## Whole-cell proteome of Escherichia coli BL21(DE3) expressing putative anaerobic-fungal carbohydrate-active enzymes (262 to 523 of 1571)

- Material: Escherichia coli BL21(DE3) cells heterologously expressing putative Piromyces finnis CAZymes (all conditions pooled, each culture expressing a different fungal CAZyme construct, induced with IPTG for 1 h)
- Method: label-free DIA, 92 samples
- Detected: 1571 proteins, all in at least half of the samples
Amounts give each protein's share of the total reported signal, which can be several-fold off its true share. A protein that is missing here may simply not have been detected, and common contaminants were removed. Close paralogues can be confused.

| gene | amount (ppm) | detected in |
| --- | --- | --- |
| zwf | 790 | 92/92 |
| nrdA | 790 | 92/92 |
| yaeH | 780 | 92/92 |
| hldD | 780 | 92/92 |
| slyD | 780 | 92/92 |
| polA | 770 | 92/92 |
| ydfG | 760 | 92/92 |
| topA | 760 | 92/92 |
| trpS | 760 | 92/92 |
| yeaD | 760 | 92/92 |
| dacA | 760 | 92/92 |
| ygfZ | 750 | 92/92 |
| agp | 750 | 92/92 |
| hldE | 750 | 92/92 |
| nuoB | 740 | 92/92 |
| ilvD | 740 | 92/92 |
| ptsH | 730 | 92/92 |
| rpsN | 730 | 92/92 |
| tpiA | 730 | 92/92 |
| grpE | 730 | 92/92 |
| miaB | 720 | 92/92 |
| atpG | 710 | 92/92 |
| hybC | 710 | 92/92 |
| metQ | 700 | 92/92 |
| ilvE | 700 | 92/92 |
| ydgA | 700 | 92/92 |
| ghrA | 690 | 92/92 |
| cysJ | 690 | 92/92 |
| rhlB | 680 | 92/92 |
| skp | 680 | 92/92 |
| dnaJ | 680 | 92/92 |
| atpH | 680 | 92/92 |
| glmM | 670 | 92/92 |
| ridA | 670 | 92/92 |
| hisF | 660 | 92/92 |
| fbp | 660 | 92/92 |
| yqjD | 660 | 92/92 |
| rpsT | 650 | 92/92 |
| pheS | 650 | 92/92 |
| rpmE | 650 | 92/92 |
| dppA | 650 | 92/92 |
| yibN | 640 | 92/92 |
| ftnA | 640 | 92/92 |
| grxB | 640 | 92/92 |
| nadE | 640 | 92/92 |
| yajC | 630 | 92/92 |
| frdA | 630 | 92/92 |
| astC | 630 | 92/92 |
| tmaR | 630 | 92/92 |
| hemB | 620 | 92/92 |
| mglA | 620 | 92/92 |
| nusG | 620 | 92/92 |
| secB | 620 | 92/92 |
| dld | 620 | 92/92 |
| trxA | 620 | 92/92 |
| patD | 610 | 92/92 |
| malM | 610 | 92/92 |
| mfd | 610 | 92/92 |
| cpdB | 600 | 92/92 |
| gatC | 600 | 91/92 |
| aceB | 600 | 92/92 |
| lipA | 600 | 92/92 |
| gabT | 590 | 92/92 |
| cysI | 590 | 92/92 |
| panC | 590 | 92/92 |
| folE | 590 | 92/92 |
| ybiT | 590 | 92/92 |
| manX | 580 | 92/92 |
| cnoX | 570 | 92/92 |
| upp | 570 | 92/92 |
| thrA | 560 | 92/92 |
| gmhA | 560 | 92/92 |
| yajQ | 560 | 92/92 |
| pspA | 560 | 92/92 |
| nuoI | 560 | 92/92 |
| ppnN | 550 | 92/92 |
| ompR | 550 | 92/92 |
| degQ | 550 | 92/92 |
| mnmA | 550 | 92/92 |
| mukB | 550 | 92/92 |
| dcrB | 550 | 92/92 |
| fre | 550 | 92/92 |
| acrB | 540 | 92/92 |
| ubiF | 540 | 92/92 |
| talA/talB | 540 | 92/92 |
| rodZ | 540 | 92/92 |
| pgi | 540 | 92/92 |
| ugd | 540 | 92/92 |
| hslO | 540 | 92/92 |
| pfkB | 530 | 92/92 |
| ybiB | 530 | 92/92 |
| yfbU | 530 | 92/92 |
| fabH | 530 | 92/92 |
| bamC | 530 | 92/92 |
| argS | 520 | 92/92 |
| hemX | 520 | 92/92 |
| bamD | 520 | 92/92 |
| artI | 520 | 92/92 |
| proQ | 520 | 92/92 |
| fdoG | 520 | 92/92 |
| cspA | 520 | 92/92 |
| gltB | 520 | 92/92 |
| gshB | 510 | 92/92 |
| acuI | 510 | 92/92 |
| thrC | 510 | 92/92 |
| ychF | 500 | 92/92 |
| carA | 500 | 92/92 |
| cra | 500 | 92/92 |
| fumC | 500 | 92/92 |
| fadH | 490 | 92/92 |
| kbp | 490 | 92/92 |
| hisJ | 480 | 92/92 |
| hslV | 480 | 92/92 |
| rsmI | 480 | 92/92 |
| fdhE | 480 | 92/92 |
| yrdA | 480 | 92/92 |
| trxB | 480 | 92/92 |
| pdxB | 470 | 92/92 |
| murA | 470 | 92/92 |
| fadB | 460 | 92/92 |
| bamB | 460 | 92/92 |
| dxs | 460 | 92/92 |
| galU | 450 | 92/92 |
| serA | 450 | 92/92 |
| mdoG | 450 | 92/92 |
| glyQ | 450 | 92/92 |
| purB | 450 | 92/92 |
| ndh | 440 | 92/92 |
| ssb | 430 | 92/92 |
| solA | 430 | 92/92 |
| yihD | 430 | 92/92 |
| aroG | 420 | 92/92 |
| ffh | 420 | 92/92 |
| cyoB | 420 | 92/92 |
| gshA | 420 | 92/92 |
| dksA | 420 | 92/92 |
| gdhA | 420 | 92/92 |
| gatB | 420 | 92/92 |
| gor | 420 | 92/92 |
| ecnB | 420 | 92/92 |
| wrbA | 420 | 92/92 |
| pmbA | 420 | 92/92 |
| tyrB | 410 | 92/92 |
| efp | 410 | 92/92 |
| bglX | 410 | 92/92 |
| yniA | 410 | 92/92 |
| ppa | 400 | 92/92 |
| uvrA | 400 | 92/92 |
| minE | 400 | 92/92 |
| proA | 400 | 92/92 |
| argB | 400 | 92/92 |
| atpE | 390 | 92/92 |
| dnaB | 390 | 92/92 |
| tolB | 390 | 92/92 |
| ydeN | 390 | 92/92 |
| mtnN | 390 | 92/92 |
| fabA | 390 | 92/92 |
| prfA | 390 | 92/92 |
| fur | 380 | 92/92 |
| ais | 380 | 92/92 |
| aroK | 380 | 92/92 |
| tsx | 380 | 92/92 |
| ghrB | 380 | 92/92 |
| argD | 370 | 92/92 |
| glmU | 370 | 92/92 |
| cysS | 370 | 92/92 |
| rpmF | 370 | 92/92 |
| hflX | 370 | 92/92 |
| nfsA | 370 | 92/92 |
| cpxR | 360 | 92/92 |
| maeA | 360 | 92/92 |
| ydjA | 360 | 92/92 |
| fabZ | 360 | 92/92 |
| garR | 360 | 92/92 |
| dacC | 360 | 92/92 |
| pntA | 360 | 92/92 |
| ubiD | 360 | 92/92 |
| glgA | 360 | 92/92 |
| srmB | 350 | 92/92 |
| pssA | 350 | 92/92 |
| sdaA | 350 | 92/92 |
| rnb | 350 | 92/92 |
| sseA | 350 | 92/92 |
| oppD | 350 | 92/92 |
| ucpA | 350 | 92/92 |
| ftsA | 350 | 92/92 |
| hisB | 350 | 92/92 |
| uxuA | 350 | 92/92 |
| selD | 350 | 92/92 |
| lptB | 350 | 92/92 |
| kdgR | 350 | 92/92 |
| yadG | 340 | 92/92 |
| prc | 340 | 92/92 |
| cysP | 340 | 92/92 |
| bcp | 340 | 92/92 |
| yhgF | 340 | 92/92 |
| asnA | 340 | 92/92 |
| hpf | 330 | 92/92 |
| fabD | 330 | 92/92 |
| eda | 330 | 92/92 |
| murE | 330 | 92/92 |
| ftsY | 330 | 92/92 |
| ppiA | 330 | 92/92 |
| dolP | 320 | 92/92 |
| arnC | 320 | 92/92 |
| can | 320 | 92/92 |
| glpD | 310 | 92/92 |
| yicC | 310 | 92/92 |
| wzzB | 310 | 92/92 |
| yebC | 310 | 92/92 |
| murC | 310 | 92/92 |
| glk | 310 | 92/92 |
| purU | 310 | 92/92 |
| proB | 310 | 92/92 |
| lldD | 300 | 92/92 |
| amn | 300 | 92/92 |
| gstB | 300 | 92/92 |
| narL | 300 | 92/92 |
| yajG | 300 | 92/92 |
| hisG | 300 | 92/92 |
| elbB | 300 | 92/92 |
| pflA | 290 | 92/92 |
| argT | 290 | 92/92 |
| deoA | 290 | 92/92 |
| infA | 290 | 92/92 |
| galS | 290 | 92/92 |
| galF | 290 | 92/92 |
| malQ | 290 | 92/92 |
| dnaN | 290 | 92/92 |
| hpt | 290 | 92/92 |
| dhaK | 290 | 92/92 |
| argE | 290 | 92/92 |
| tktB | 290 | 91/92 |
| rfbA | 290 | 92/92 |
| uspF | 290 | 92/92 |
| dnaA | 280 | 92/92 |
| serB | 280 | 92/92 |
| prfB | 280 | 92/92 |
| ydcL | 280 | 92/92 |
| lptD | 280 | 92/92 |
| manA | 280 | 92/92 |
| cyoA | 280 | 92/92 |
| tldD | 280 | 92/92 |
| rpe | 280 | 92/92 |
| hscA | 280 | 92/92 |
| nfuA | 280 | 92/92 |
| uspE | 280 | 92/92 |
| rsmH | 280 | 92/92 |
| ycbX | 280 | 92/92 |
| ydgJ | 280 | 92/92 |
| map | 280 | 92/92 |
| der | 280 | 92/92 |
| aroC | 280 | 92/92 |
| dadX | 280 | 92/92 |
| thiD | 270 | 92/92 |
| glgC | 270 | 92/92 |
| nemA | 270 | 92/92 |
| menB | 270 | 92/92 |
| rapA | 270 | 92/92 |
| glgP | 270 | 92/92 |
| ybeD | 270 | 92/92 |
| grxD | 270 | 92/92 |